Title: thioredoxin-dependent peroxiredoxin (Prx4), Drosophila melanogaster

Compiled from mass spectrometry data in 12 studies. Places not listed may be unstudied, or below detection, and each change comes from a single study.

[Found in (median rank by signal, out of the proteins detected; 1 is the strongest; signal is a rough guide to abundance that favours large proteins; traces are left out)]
• S2R+ cells  rank 360 of 4200 (1 study)
• male accessory gland  rank 370 of 1500 (1 study)
• testis  rank 860 of 5700 (1 study)
• midgut  rank 630 of 1900 (2 studies, 590 to 680)
• flight muscle  rank 1300 of 2200 (1 study)
• head  rank 3300 of 6200 (2 studies, 3300 to 3400)

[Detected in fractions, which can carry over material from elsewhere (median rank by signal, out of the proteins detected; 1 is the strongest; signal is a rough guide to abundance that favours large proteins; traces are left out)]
• L2-4 cells, membranes  rank 270 of 3900 (1 study)
• L2-4 cells, soluble nuclear extract  rank 350 of 3800 (1 study)
• S2 cells, lipid droplets  rank 410 of 4100 (1 study)
• L2-4 cells, chromatin  rank 430 of 3400 (1 study)
• L2-4 cells, cytoplasm  rank 460 of 3300 (1 study)
• L2-4 cells, final pellet  rank 920 of 3300 (1 study)

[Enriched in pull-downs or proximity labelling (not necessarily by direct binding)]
• anti-FLAG pull-downs from nuclear extracts of Drosophila melanogaster early embryos; FLAG-HA-dSetDB1 pull-down vs control pull-down: quantified only in dSetDB1 wild-type (n=3)
• NeutrAvidin pull-downs of biotinylated proteins from fat body of Drosophila melanogaster larvae 6 h after wing imaginal disc ablation; Golgi Mgat2-TurboID vs cytosolic V5-TurboID labeling: 25× (n=3)
• NeutrAvidin pull-downs of biotinylated proteins from fat body of Drosophila melanogaster larvae 6 h after wing imaginal disc ablation; ER BirA*G3-ER vs cytosolic V5-TurboID labeling: 50× (n=3)
• NeutrAvidin pull-downs of biotinylated proteins from fat body of Drosophila melanogaster larvae 6 h after wing imaginal disc ablation; Golgi Mgat2-TurboID vs lacZ without TurboID: 36× (n=3)
• NeutrAvidin pull-downs of biotinylated proteins from fat body of Drosophila melanogaster larvae 0 h after wing imaginal disc ablation; Golgi Mgat2-TurboID vs cytosolic V5-TurboID labeling: 60× (n=3); this study has 4 more such comparisons